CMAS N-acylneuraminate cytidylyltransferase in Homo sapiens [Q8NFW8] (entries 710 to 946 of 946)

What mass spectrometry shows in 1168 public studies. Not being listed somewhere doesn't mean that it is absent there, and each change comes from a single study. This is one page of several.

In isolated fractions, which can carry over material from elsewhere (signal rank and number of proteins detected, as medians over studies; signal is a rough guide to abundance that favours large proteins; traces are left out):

- K562 cells, NP-40-soluble fraction — no. 1100 of 5400 (1 study)
- colorectal cancer cell lines, culture medium — no. 940 of 4100 (1 study)
- cancer-associated fibroblasts, culture medium — no. 950 of 4100 (1 study)
- MDA-MB-231 cells, nucleus — no. 1000 of 4600 (1 study)
- fibroblasts, nucleus — no. 1200 of 6600 (1 study)
- fibroblasts, nucleus (Homo sapiens with Murine respirovirus) — no. 1300 of 6600 (1 study)
- glioblastoma cells, mitochondria-associated membranes — no. 1400 of 7500 (1 study)
- angular gyrus, sarkosyl-insoluble fraction — no. 1400 of 7500 (1 study)
- HEK293T cells, microsomes — no. 1300 of 6400 (1 study)
- lung cancer cell lines, culture medium — no. 1100 of 4100 (1 study)
- IMR-90 cells, insoluble fraction — no. 1500 of 7300 (1 study)
- bronchial epithelial cells, mucus — no. 1200 of 4000 (1 study)
- iPSC-derived cardiac fibroblast matrix, decellularized extracellular matrix — no. 1600 of 5700 (1 study)
- engineered vascular tissue, soluble extract — no. 2100 of 8100 (1 study)

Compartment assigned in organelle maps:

- nucleus — NCI-H1568 cells, NCI-H1975 cells, NCI-H2009 cells, NCI-H727 cells, SGBS adipocytes, SGBS preadipocytes, iNeurons
- chromatin — U2OS cells, THP-1 cells, A549 cells
- high-density nucleosol, including ribosome — HCC827 cells, MCF7 cells, NCI-H322 cells, U251 cells

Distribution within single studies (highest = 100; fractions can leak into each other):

- pleura cancer cell lines 100, biliary tract cancer cell lines 98, upper aerodigestive tract cancer cell lines 96, large intestine cancer cell lines 96, down to endometrium cancer cell lines 35
- HCC70 cells 100, HCC1937 cells 76, HCC1187 cells 69, LCC2 cells 64, down to HCC1954 cells 35
- SUM149PT cells 100, T47D cells 54, HCC38 cells 49, BT-20 cells 48, down to CAL-51 cells 22
- cortical neurons 100, induced pluripotent stem cells 8, neural progenitor cells 7
- hepatocytes 100, Kupffer cells 53, hepatic stellate cells 48, liver sinusoidal endothelial cells 20
- HEL92.1.7 cells 100, SET-2 cells 60, UT-7 cells 48, NB4 cells 47, down to KG-1 cells 6
- G-361 cells 100, SK-MEL-3 cells 63, SK-MEL-1 cells 54, A375 cells 49, down to RPMI-7951 cells 27
- TALL-104 cells 100, COG-LL-394h cells 80, COG-LL-355h cells 76, ALL-PO cells 73, down to SEM cells 33
- SU.86.86 cells 100, TT cells 40, KYSE-270 cells 30, COR-L24 cells 25
- 2102Ep cells 100, embryonic stem cells 65, foreskin fibroblasts 3
- stromal vascular fraction 100, white adipose tissue 46, adipocytes 25
- PLC/PRF/5 cells 100, HuH-6 cells 74, HepG2 cells 61, HuH-1 cells 56, down to Hep3B cells 24
- K562 cells 100, LPS141 cells 78, NCI-H2030 cells 61, Jurkat cells 61, down to NCI-H1975 cells 26
- MIA PaCa-2 cells 100, HPAC cells 97, SW1990 cells 65, AsPC-1 cells 51, down to PANC-1 cells 15
- PLC/PRF/5 cells 100, Huh-6 cells 74, HepG2 cells 61, HuH-1 cells 57, down to PH5CM-LTb1 cells 19
- NCI-H23 cells culture medium 100, NCI-H1437 cells culture medium 55, NCI-H1975 cells culture medium 31
- JHOC-5 cells 100, ES-2 cells 87, NIH:OVCAR-3 cells 73, OVSAHO cells 53, down to IGROV1 cells 17
- fractions of neural stem cells: nucleus 100, whole 13, cytosol 8
- MOLM-16 cells 100, K562 cells 63, NOMO-1 cells 33
- fractions of HEK293T cells: microsomes 100, whole 67, REEP5-positive ER membrane vesicles 57
- fractions of MDA-MB-231 cells: small extracellular vesicles 100, large extracellular vesicles 26, motile vesicles 20, blebbisomes 18

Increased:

- human 22Rv1 prostate cancer cells | long-term zinc treatment vs untreated | 1.5× (n=3)
- human A375 melanoma cells | auranofin vs untreated control | 1.9× (n=3)
- human A375 melanoma cells | riboflavin-deficient vs 1 µM riboflavin medium, 144 h | 1.5× (n=5)
- BRAF-inhibitor-resistant human A375R melanoma cells selected with PLX4032 vs human A375 melanoma cells | BRAF-inhibitor-resistant A375R vs parental A375, both DMSO-treated | 1.8× (n=4)
- human A549 lung carcinoma cells (lysate) | actinomycin D + nutlin-3a vs untreated | 3× (n=3)
- human A549 lung adenocarcinoma cells | bleomycin (60 ug/mL, 72 h) vs DMSO control | 2× (n=5)
- human A549 lung carcinoma cells | cisplatin vs dimethylformamide vehicle | 1.7× (n=5)
- human A549 lung carcinoma cells | PRDX6 knockdown vs control siRNA | 3.5× (n=3)
- human A549 lung carcinoma cells | 4 Gy ionizing radiation vs unirradiated, both control siRNA | 3.1× (n=3)
- human acute myeloid leukaemia cells | TGS1 knockdown vs control shRNA | 1.6× (n=3)
- human CD4+ T cells infected in vitro with wild-type HIV-1 | tazemetostat vs DMSO, wild-type HIV-1 infection | 1.6× (n=6)
- human cerebral organoids derived from stem cells | day 70 vs day 0 of differentiation | 1.4× (n=4)
- human cerebral organoids derived from stem cells | day 120 vs day 0 of differentiation | 1.6× (n=4)
- differentiated epithelial cells of human colon organoids grown in vitro vs stem cells of human colon organoids grown in vitro | differentiated cells vs stem cells | 2.5× (n=3)
- human colorectal cancer patient-derived organoid cells | IKKα knockout vs wild type | 1.8× (n=3)
- cortical neurons differentiated from human induced pluripotent stem cells vs neural progenitor cells differentiated from human induced pluripotent stem cells | neurons vs neural progenitor cells | 14× (n=6)
- 10-week cortical organoids differentiated from human induced pluripotent stem cells vs human induced pluripotent stem cells (UCLiOO017-A-1 line) | cortical organoids (IDMA medium) vs undifferentiated iPSCs | 4.1× (n=3)
- 10-week cortical organoids differentiated from human induced pluripotent stem cells vs human induced pluripotent stem cells (UCLiOO017-A-1 line) | cortical organoids (BrainPhys medium) vs undifferentiated iPSCs | 2.6× (n=3)
- cultured human cells | covalent PIN1 inhibitor CL41 vs DMSO | 1.3× (n=2)
- human neural stem cells differentiated in culture for 14 days vs human neural stem cells in culture | 14 days of differentiation (PBS) vs undifferentiated | 2.3× (n=3)
- human neocortex-derived neuroepithelial stem cell cultures | 30 days of differentiation vs undifferentiated stem cells | 3.6× (n=3)
- human neocortex-derived neuroepithelial stem cell cultures | 60 days of differentiation vs undifferentiated stem cells | 4.5× (n=3)
- human neocortex-derived neuroepithelial stem cell cultures | 90 days of differentiation vs undifferentiated stem cells | 3.9× (n=3)
- human neocortex-derived neuroepithelial stem cell cultures | 120 days of differentiation vs undifferentiated stem cells | 3.1× (n=2)
- FACS-sorted erythroid cells from in vitro differentiation of human CD34+ hematopoietic stem and progenitor cells | polychromatophilic stage vs late basophilic stage | 1.9× (n=4)
- FACS-sorted erythroid cells from in vitro differentiation of human CD34+ hematopoietic stem and progenitor cells | orthochromatic stage vs polychromatophilic stage | 2× (n=4)
- patient-derived GNS166 glioma stem cells cultured as adherent neural stem cell cultures | 5 µM FRB44 vs untreated | 1.5× (n=4)
- human GSC456 glioblastoma stem cells | YRDC knockdown vs control knockdown, both in high threonine medium | 1.5× (n=4)
- human HCC827 lung adenocarcinoma cells | gefitinib-resistant HCC827/GR vs parental HCC827 | 1.8× (n=3)
- human HEK293 cells | COX6B1 knockout vs wild type | 1.5× (n=3)
- human HEK cells with inducible His-tagged SPG7 | doxycycline-induced SPG7 E409Q vs uninduced (DMSO) | 1.5× (n=5)
- CD34-positive hematopoietic stem cells from mobilized peripheral blood of healthy donors, expanded in vitro | 14 days on 2D polystyrene vs day 0 | 1.6× (n=4)
- CD34-positive hematopoietic stem cells from mobilized peripheral blood of healthy donors, expanded in vitro | 14 days on 3D PDMS scaffolds vs day 0 | 1.6× (n=4)
- human hematopoietic stem cells cultured ex vivo | day 11 vs day 7 of culture | 2.8× (n=4)
- human induced pluripotent stem cells undergoing hepatogenic differentiation | day 20 of HC3X differentiation vs day 0 undifferentiated | 2.2× (n=4)
- human HFF-1 foreskin fibroblasts | HCMV infection (48 h) vs mock, in wild-type cells | 1.7× (n=4)
- human HFF-1 foreskin fibroblasts | HCMV infection (48 h) vs mock, in ZAP knockout cells | 1.6× (n=4)
- human HFF-1 foreskin fibroblasts | HCMV infection (72 h) vs mock, in ZAP knockout cells | 1.8× (n=4)
- human HT-1080 cells | PSTK knockout vs wild type | 1.5× (n=5)
- human HT-1080 cells | PSTK knockout vs wild type, both treated with BSO | 1.6× (n=5)
- human HT29 colorectal cancer cells | PHD2 and GSTP1 double knockout vs control | 2× (n=3)
- human hTERT RPE-1 retinal pigment epithelial cells | ionizing radiation-induced senescence vs proliferating cells | 1.6× (n=4)
- human imBMEP-A immortalized bone marrow erythroid progenitor cells | day 7 vs day 0 of differentiation | 5.4× (n=8)
- human IMR-32 neuroblastoma cells stably transduced with shRNA lentivirus | PHLDA1 silencing vs control shRNA | 1.6× (n=5)
- NP-40-soluble fraction of human IMR90 lung fibroblasts | replicative senescent vs proliferative | 1.6× (n=4)
- proliferative early-passage human IMR90 lung fibroblasts | Inflachromene (5 days) vs untreated | 1.9× (n=3)
- proliferative early-passage human IMR90 lung fibroblasts | serum starvation (0.01% FBS, 1 day) vs complete medium | 1.6× (n=3)
- induced hepatocytes differentiated from human iPSCs in culture vs human induced pluripotent stem cells | induced hepatocytes vs iPSCs, both control | 4.9× (n=5)
- human hiPSC-derived Ngn2-induced neurons vs human hiPSCs | Ngn2-induced neurons (18 days) vs hiPSCs | 2.5× (n=2)
- H9 human embryonic stem cells differentiating into induced neurons by NGN2 induction | day 12 vs day 0 of neuronal differentiation | 1.5× (n=2)
- day-12 induced neurons derived from human H9 embryonic stem cells | ATG12 knockout vs wild type | 1.6× (n=3)
- human iPSC-derived NGN2-induced glial-free excitatory neurons (igNeurons) differentiated from iPSCs | 9 days of differentiation vs undifferentiated iPSCs | 3.9× (n=3)
- human iPSC-derived NGN2-induced glial-free excitatory neurons (igNeurons) differentiated from iPSCs | day 40 neurons vs undifferentiated iPSCs | 3.9× (n=3)
- human iPSC-derived cells carrying doxycycline-inducible NGN2, cultured feeder-free | day 7 of neuronal induction vs undifferentiated iPSCs | 2× (n=3)
- human iPSC-derived cells carrying doxycycline-inducible NGN2, cultured feeder-free | day 14 of neuronal induction vs undifferentiated iPSCs | 2.1× (n=3)
- human induced pluripotent stem cells 201B7 vs human dermal fibroblasts HDF1388 in culture | iPSC 201B7 vs parental dermal fibroblasts | 1.8× (n=3)
- human KOLF2.1J iPSCs differentiated into neurons in culture | day 7 of neuronal differentiation vs undifferentiated iPSCs | 2.3× (n=5)
- human KOLF2.1J iPSCs differentiated into neurons in culture | day 10 of neuronal differentiation vs undifferentiated iPSCs | 2.7× (n=5)
- human KOLF2.1J iPSCs differentiated into neurons in culture | day 14 of neuronal differentiation vs undifferentiated iPSCs | 3.2× (n=5)
- human KOLF2.1J iPSCs differentiated into neurons in culture | day 21 of neuronal differentiation vs undifferentiated iPSCs | 3.7× (n=5)
- human KOLF2.1J iPSCs differentiated into neurons in culture | day 28 of neuronal differentiation vs undifferentiated iPSCs | 4.3× (n=5)
- human NGN3-inducible iPSC-derived neurons (NGN3m line) differentiated in culture | day 5 vs day 3 of doxycycline-induced NGN3 differentiation | 1.7× (n=3)
- human Ff-I01 iPSCs differentiated into hepatocyte-like cells in 2D culture | day 4 of differentiation vs day 0 iPSCs | 1.4× (n=2)
- human Ff-I01 iPSCs differentiated into hepatocyte-like cells in 2D culture | day 17 of differentiation vs day 0 iPSCs | 1.9× (n=2)
- human Ff-I01 iPSCs differentiated into hepatocyte-like cells in 2D culture | day 21 of differentiation vs day 0 iPSCs | 2.3× (n=3)
- human jejunal enteroids derived from adult stem cells | basal-out suspension culture vs Matrigel culture, both in differentiation medium for 6 days | 3× (n=4)
- human jejunal enteroids derived from adult stem cells | apical-out suspension culture vs Matrigel culture, both in differentiation medium for 6 days | 3.7× (n=4)
- human JMSU1 bladder cancer cells | erdafitinib-resistant vs parental | 1.6× (n=3)
- human K562 cells with SNORD127 gene inactivated | PMA vs untreated, in SNORD127-inactivated cells | 1.5× (n=3)
- human K562 cells with SNORD91A gene inactivated | PMA vs untreated, in SNORD91A-inactivated cells | 1.6× (n=4)
- human K562 cells | HSP90beta knockout vs empty vector | 1.5× (n=5)
- human K562 cells stably transduced with a lentiviral vector | LIN28A overexpression vs empty vector | 1.3× (n=3)
- immortalized human KM155C25 skeletal muscle satellite cells | differentiation day 3 (72 h) vs proliferating myoblasts (day -1) | 1.3× (n=3)
- immortalized human KM155C25 skeletal muscle satellite cells | differentiation day 4 (96 h) vs proliferating myoblasts (day -1) | 1.4× (n=3)
- human LNCaP cells grown in charcoal-stripped serum medium | 10 nM R1881 vs ethanol vehicle | 2.7× (n=3)
- human LNCaP cells | compound T (48 h) vs DMSO | 1.8× (n=3)
- human LUHMES cells differentiated towards neurons in culture | day 15 of differentiation vs day 0, wild type | 5.5× (n=3)
- human MCF10A cells | TGF-β1 (10 days) vs untreated | 1.4× (n=2)
- human MCF-7 breast cancer cells FACS-sorted from 3D spheroids | co-culture with neural progenitor cells vs spheroids alone | 1.3× (n=4)
- in vitro polarized macrophages derived from blood monocytes of healthy donors | M1 polarization (LPS + IFN-gamma) vs M2 polarization (IL-4 + IL-13) | 2.1× (n=3)
- monocyte-derived myeloid cells from healthy human blood donors | CAF-induced MDSC vs immature dendritic cells | 1.7× (n=3)
- human OMM2.5 uveal melanoma cells expressing Cas9 with a doxycycline-inducible CDS2 sgRNA | doxycycline-induced CDS2 knockout vs DMSO vehicle | 1.5× (n=3)
- human PaTu-8902 pancreatic cancer cells | 5 uM brequinar (24 h) vs DMSO | 1.4× (n=3)
- human PaTu-8902 pancreatic cancer cells | 500 nM brequinar (7 days) vs DMSO | 1.7× (n=3)
- human PaTu-8902 pancreatic cancer cells | 5 uM brequinar (7 days) vs DMSO | 2.4× (n=3)
- human PaTu-8988T pancreatic cancer cells | 5 uM brequinar (24 h) vs DMSO | 1.4× (n=3)
- human PC3 cells | compound T (48 h) vs DMSO | 1.6× (n=3)
- human RD-ES Ewing sarcoma cells with doxycycline-inducible EWSR1-FLI1 shRNA | doxycycline-induced EWSR1-FLI1 knockdown vs untreated | 1.6× (n=3)
- human ReNcell neural stem cells differentiated into neurons | day 8 vs day 0 of neuronal induction, 2D culture | 1.7× (n=2)
- human ReNcell neural stem cells differentiated into neurons | day 18 vs day 0 of neuronal induction, 2D culture | 1.8× (n=2)
- human ReNcell neural stem cells differentiated into neurons | day 3 vs day 0 of neuronal induction, 3D culture | 1.4× (n=2)
- human ReNcell neural stem cells differentiated into neurons | day 8 vs day 0 of neuronal induction, 3D culture | 1.7× (n=2)
- human ReNcell neural stem cells differentiated into neurons | day 18 vs day 0 of neuronal induction, 3D culture | 2.2× (n=2)
- human RPTEC/TERT1 renal proximal tubular epithelial cells | FLCN knockout vs FLCN wild-type | quantified only in FLCN knockout (n=3)
- in vitro differentiated human SGBS adipocytes | 10 µM TBBPA vs DMSO (8 days) | 1.7× (n=4)
- human SH-SY5Y neuroblastoma cells | retinoic acid (7 days) vs vehicle | 2.1× (n=3)
- human SH-SY5Y neuroblastoma cells | differentiated vs undifferentiated, wild type | 1.6× (n=3)
- human SH-SY5Y neuroblastoma cells | retinoic acid in 10% FBS for 6 days vs undifferentiated | 2.5× (n=3)
- human SH-SY5Y neuroblastoma cells | retinoic acid then retinoic acid plus TPA in 10% FBS for 6 days vs undifferentiated | 2.8× (n=3)
- human SH-SY5Y neuroblastoma cells | retinoic acid in 3% FBS for 6 days vs undifferentiated | 2.6× (n=3)
- human SH-SY5Y neuroblastoma cells | retinoic acid then retinoic acid plus TPA in 3% FBS for 6 days vs undifferentiated | 2× (n=3)
- human SH-SY5Y neuroblastoma cells | differentiation for 10 days vs undifferentiated, wild type | 1.8× (n=3)
- human SW1222 colorectal cancer cells | hypoxia vs normoxia, both at pH 7.4 | 1.6× (n=3)
- human SW1222 colorectal cancer cells | hypoxia vs normoxia, both at pH 6.4 | 1.6× (n=3)
- human SW620 colorectal adenocarcinoma cells | Pladienolide B (1.5 nM, 48 h) vs untreated | 1.5× (n=3)
- intact dorsal forebrain-enriched telencephalic organoids grown from human H9 embryonic stem cells | day 90 vs day 60 | 1.4× (n=3)
- human THP-1 cells | Semliki Forest virus infection vs mock | 1.6× (n=4)
- human THP-1 monocytic cells | 40 nM bis-HTE-dd-cGAMP for 18 h vs untreated | 1.5× (n=4)
- PMA-differentiated human THP-1 macrophages vs human THP-1 cells | PMA-differentiated M0 macrophages vs undifferentiated THP-1 monocytes | 4.2× (n=3)
- human naive pluripotent stem cells differentiated in 2D culture toward trophectoderm | 2% DMSO vs N2B27 medium without DMSO | 1.6×
- human U1 promonocytic cells latently infected with HIV-1 | prostratin vs untreated | 1.4× (n=3)
- human U1 promonocytic cells latently infected with HIV-1 | DON vs untreated | 1.4× (n=3)
- human U1 promonocytic cells latently infected with HIV-1 | DON plus prostratin vs untreated | 1.4× (n=3)
- human U937 promonocytic cells | DON vs untreated | 1.4× (n=3)
- human U937 promonocytic cells | DON plus prostratin vs untreated | 1.4× (n=3)
- human WaGa Merkel cell carcinoma cells | TA shRNA knockdown vs no knockdown, both with doxycycline for 9 days | 1.7× (n=3)
- human WaGa Merkel cell carcinoma cells | TA shRNA knockdown vs wild type (10 days) | 1.8× (n=3)
- human WI-38 fibroblast cells | aging vs control | 1.9×

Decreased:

- human 22Rv1 prostate cancer cells expressing CRISPRi | PTGES3 CRISPRi knockdown vs control sgRNA | 1.6× (n=3)
- human ASC/TERT1 adipose-derived mesenchymal stem cells carrying a control shRNA vector | osteogenic induction for 14 days vs growth medium (day 0), control shRNA cells | 1.6× (n=3)
- primary B cells isolated from human peripheral blood and cultured | EBV infection (2 days) vs uninfected | 1.6× (n=3)
- primary B cells isolated from human peripheral blood and cultured | EBV infection (4 days) vs uninfected | 3× (n=3)
- primary B cells isolated from human peripheral blood and cultured | EBV infection (7 days) vs uninfected | 3.5× (n=3)
- primary B cells isolated from human peripheral blood and cultured | EBV infection (14 days) vs uninfected | 3.2× (n=3)
- primary B cells isolated from human peripheral blood and cultured | EBV infection (28 days) vs uninfected | 2.9× (n=3)
- chromatin fraction of human BLaER1 cells | 24 h after induction vs uninduced, both DMSO vehicle | 1.6× (n=3)
- human BT-549 breast cancer cells vs human MCF-10A breast epithelial cells | BT-549 triple-negative breast cancer cells vs non-tumorigenic MCF-10A cells | 2.5× (n=9)
- primary chronic lymphocytic leukemia B cells from peripheral blood of patients, cultured ex vivo | 96 h after BCR stimulation vs before stimulation | 1.6× (n=6)
- colorectal carcinoma tissue vs colorectal adenoma tissue | colorectal cancer vs adenoma | 1.8× (n=30)
- adipocytes differentiated in culture from stromal vascular fraction cells of human subcutaneous adipose tissue | rosiglitazone vs solvent control | 1.8× (n=7)
- conditioned medium of human DiFi colorectal cancer cells | 3D bioreactor vs 2D plate culture, exomeres | quantified only in Exomere 2D (n=3)
- embryoid bodies differentiated from human hi12 iPSCs vs human hi12 induced pluripotent stem cells | embryoid bodies vs iPSCs | 1.4× (n=3)
- esophageal biopsies from people | active eosinophilic esophagitis vs controls without active disease | 2.3× (n=15)
- human HEK-293 cells with a doxycycline-inducible GFP-TDP-43 wild type transgene | doxycycline induction of GFP-TDP-43 wild type vs uninduced | 1.6× (n=4)
- human HFFF-TERT telomerase-immortalised foreskin fibroblasts | MVA infection (8 h) vs mock-infected | 1.7× (n=2)
- human HFFF-TERT telomerase-immortalised foreskin fibroblasts | MVA infection (12 h) vs mock-infected | 2.2× (n=2)
- human HFFF-TERT telomerase-immortalised foreskin fibroblasts | MVA infection (18 h) vs mock-infected | 2.3× (n=2)
- lysosomes isolated by Lyso-IP from human K562 CRISPRi cells (total lysosomal extract) | ATP6V1E1 knockdown vs non-targeting control | 1.7× (n=3)
- formalin-fixed paraffin-embedded liver tissue from patients with hepatocellular carcinoma | lymphocyte-rich hepatocellular carcinoma vs adjacent normal tissue | 1.6× (n=13)
- laser-microdissected cells from FFPE lymph node tissue of a patient with composite lymphoma | classical Hodgkin lymphoma cells vs small lymphocytic lymphoma cells | 2.1× (n=4, technical repeats)
- WHO grade I meningioma tumour tissue from patients | formalin-fixed paraffin-embedded vs fresh frozen preservation | 2.4× (n=8)
- human OV231 ovarian cancer cells | wheldone (1 µM, 24 h) vs DMSO | 1.8× (n=3)
- human induced pluripotent stem cell-derived retinal pigment epithelium monolayers | 48 h after enzymatic dissociation vs undissociated monolayer | 1.3× (n=3)
- human WERI-RB1 retinoblastoma cells | etoposide-resistant WERI-ETOR vs parental WERI-RB1 | 2× (n=5)

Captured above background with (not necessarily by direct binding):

- anti-HA pull-downs from human A549 cells expressing HA-tagged viral proteins | HA-SARS-CoV ORF9b pull-down vs control pull-down | 2.7× (n=4)
- streptavidin bead pull-downs from lysates of differentiated human KM571 muscle cells | LNA phosphorothioate SSO pull-down vs beads alone | quantified only in LNA SSO (n=3)
- anti-GFP pull-downs from human HEK293 cells expressing ZCCHC4-GFP vs anti-GFP pull-downs from human HEK293 cells expressing GFP | ZCCHC4-GFP pull-down vs GFP alone | 4.8× (n=6)
- StrepTactin pull-downs from human HEK293 Flp-In T-REx cells | G73,74A FUBI-eS30-StHA pull-down vs HASt-GFP pull-down | quantified only in G73,74A mutant (n=3)
- pull-downs with recombinant AMP-Rlig1 from lysates of human HEK293 Rlig1-knockout cells vs pull-downs with beads alone from lysates of human HEK293 Rlig1-knockout cells | AMP-Rlig1 pull-down vs bead control, unstressed cells | 8.9× (n=3)
- pull-downs with recombinant AMP-Rlig1 from lysates of human HEK293 Rlig1-knockout cells vs pull-downs with beads alone from lysates of human HEK293 Rlig1-knockout cells | AMP-Rlig1 pull-down vs bead control, menadione-treated cells | 4.7× (n=3)
- human HEK293T cells, nucleus proximity-labeling samples | BmTyr with Cu labeling vs untransfected | quantified only in BmTyr Cu (n=3)
- Strep-Tactin pull-downs from human HEK293T whole cell extract | Strep-tagged ubiquitin pull-down vs empty beads | quantified only in Ub wild type (n=3)
- anti-FLAG pull-downs from human HEK293T cells transiently transfected with 3xFLAG constructs | 3xFLAG-DIDO1 pull-down vs empty vector | 3.6× (n=3)
- anti-FLAG pull-downs from human HEK293T cells transiently transfected with 3xFLAG constructs | 3xFLAG-DIDO3 pull-down vs empty vector | 2.2× (n=3)
- anti-FLAG pull-downs from human HEK293T cells transiently transfected with 3xFLAG constructs | 3xFLAG-DIDO3 ΔSPOC pull-down vs empty vector | 2.1× (n=3)
- streptavidin-bead pull-downs from human HEK293T cell lysate | nucleosome pull-down vs empty beads | 16× (n=3)
- streptavidin-bead pull-downs from human HEK293T cell lysate | chromatosome (unmodified H1.2) pull-down vs empty beads | 12× (n=3)
- anti-FLAG pull-downs from human HEK293T cells transfected with N-terminal Strep-Flag-tagged constructs | CEP70 CC1-2 fragment pull-down vs RAF1 control pull-down | 2.1× (n=6)
- GFP-Trap pull-downs from human hTERT-RPE1 cells stably expressing GFP-WDFY2 vs GFP-Trap pull-downs from human hTERT-RPE1 cells stably expressing GFP | GFP-WDFY2 pull-down vs GFP alone | quantified only in GFP-WDFY2 (n=3)
- centrosome-bait immunoprecipitates from iPSC-derived human neurons (day 40) | CP110 pull-down vs no-antibody control | quantified only in CP110 (n=4)
- RNA-binding protein pull-downs from human Jurkat T cells co-incubated with EVs from RBE cells | EV RNA-tagged pull-down vs control, 3 h co-incubation | 4.2× (n=3)
- RIME pull-downs from human MCF-7 cells | TRIM24 pull-down vs IgG | quantified only in MCF-7 TRIM24 (n=4)
- anti-EVI1 immunoprecipitates from nuclear lysates of human MUTZ3 cells vs IgG control immunoprecipitates from nuclear lysates of human MUTZ3 cells | EVI1 IP vs IgG IP, in 4x PLDLS cells | quantified only in EVI1 IP PLDLS (n=3)
- RNA pull-downs from differentiated primary human skeletal muscle myotubes | TMEM9B-AS1 RNA pull-down vs negative control RNA pull-down | 9.4× (n=3)
- nuclear anti-HSL immunoprecipitates from human preadipocytes vs nuclear anti-IgG immunoprecipitates from human preadipocytes | nuclear HSL immunoprecipitation vs IgG control | quantified only in HSL IP (n=3)
- pull-downs from nuclear and chromatin lysates of human THP-1 cells | CDK11 pull-down vs rabbit IgG, OTS964-treated cells | quantified only in CDK11 OTS964 (n=3)
- EdU-labelled nascent chromatin captured by iPOC from human U2OS cells | EdU-labelled nascent chromatin capture vs no-EdU control | 3.7× (n=6)
- anti-GFP pull-downs from human U2OS cells | GFP-TPX2 pull-down vs GFP alone | quantified only in GFP-TPX2 (n=3)

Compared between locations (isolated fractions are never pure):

- Homo sapiens | embryonal carcinoma cells vs foreskin fibroblasts | 28× higher (n=3)
- Homo sapiens | primary adipocytes vs stromal vascular fraction | 3.2× lower (n=7)
- Homo sapiens CD4+ T cells | nucleus vs cytosol, resting cells | 2.2× higher (n=3)
- microdissected layers of human developing neocortex | cortical plate vs ventricular zone | 2.4× higher (n=4, technical repeats)
- Homo sapiens cultured cells | nucleus vs cytoplasm in mock-infected cells | 7.3× higher (n=4)
- Homo sapiens | cultured fibroblasts vs cultured keratinocytes | 6.4× lower (n=5)
- conditioned medium of human DiFi colorectal cancer cells | supermeres vs extracellular vesicle pellet, 2D culture | 3.6× lower (n=3)
- Homo sapiens | embryonic stem cells vs foreskin fibroblasts | 15× higher (n=3)
- Homo sapiens | fibroblasts vs embryonic stem cells | 1.6× lower (n=3)
- Homo sapiens | fibroblasts vs iPSCs | 1.5× lower (n=3)
- Homo sapiens HEK293F cells | nuclear fraction vs cytoplasmic fraction | 3× higher (n=4)
- human HEK293T cells expressing cleavable epitope-tagged REEP5 | microsomes vs cell lysate | 1.4× higher (n=3)
- Homo sapiens | HepG2 cells vs PH5CH hepatocytes | 2.5× higher (n=3)
- Homo sapiens | HLE cells vs PH5CH hepatocytes | 2× higher (n=3)
- Homo sapiens iPSC-derived cortical neurons | neurites vs somata, wild-type ZNF804A | 2.7× lower (n=5)
- Homo sapiens | KURAMOCHI vs OVSAHO cells | 1.8× lower (n=6)
- Homo sapiens | KURAMOCHI vs NIHOVCAR3 cells | 2.5× lower (n=6)
- Homo sapiens | liver sinusoidal endothelial cells vs hepatocytes | 5× lower (n=3)
- extracellular vesicles from human MDA-MB-231 breast cancer cells | MoVes vs small EVs | 5× lower (n=3)
- Homo sapiens | monocytes vs CD8+ T cells | 5.8× lower (n=4)
- human neural stem cells | nucleus vs whole cell input | 6.3× higher (n=4)
- human neural stem cells | nucleus vs cytosol | 11× higher (n=4)
- Homo sapiens | hSYN1::dTomato+ neurons vs SOX2::EGFP+ progenitors at day 40 | 2.5× higher (n=3)
- Homo sapiens | hSYN1::dTomato+ neurons vs SOX2::EGFP+ progenitors at day 60 | 1.7× higher (n=3)
- Homo sapiens | hSYN1::dTomato+ neurons vs SOX2::EGFP+ progenitors at day 90 | 1.5× higher (n=3)
- Homo sapiens | hSYN1::dTomato+ neurons vs SOX2::EGFP+ progenitors at day 120 | 1.8× higher (n=3)
- Homo sapiens | stroma vs tumor epithelium | 5.3× lower (n=15)
- Homo sapiens | skull vs pelvis | 1.6× higher (n=15)
- Homo sapiens | whole adipose tissue vs stromal vascular fraction | 1.9× lower (n=7)

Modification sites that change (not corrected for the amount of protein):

- K185 ubiquitylation (GlyGly on lysine) (Q8NFW8): left atrial appendage tissue of patients undergoing cardiac valve surgery | atrial fibrillation vs sinus rhythm | 2× lower (n=3)
- Y303 phosphorylation (Q8NFW8): human OVCAR-8 ovarian cancer cells | brigatinib (2.5 µM, 24 h) vs untreated | 2× lower (n=3)